**Xenopus laevis DNA repair protein complementing XP-G cells homolog isoform X1 (ercc5) [A0A1L8HH45]**

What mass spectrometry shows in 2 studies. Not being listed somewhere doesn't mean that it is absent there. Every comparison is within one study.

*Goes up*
  UV-C (2000 J/m2) treated vs untreated sperm chromatin, both in mock-depleted extract, in chromatin-bound proteins from sperm chromatin incubated in Xenopus laevis egg extract: quantified only in UV mock (n=4)

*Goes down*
  Polk depletion vs mock depletion, on UV-C treated sperm chromatin, in chromatin-bound proteins from sperm chromatin incubated in Xenopus laevis egg extract: 3.4x (n=4)

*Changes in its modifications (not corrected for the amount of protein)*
  S582 phosphorylation (P14629): Gwl depletion vs control antibody, 4 h after germinal vesicle breakdown, in progesterone-matured Xenopus laevis oocytes injected with HA-TRIM21 mRNA: quantified only in control GVBD+4h (n=5)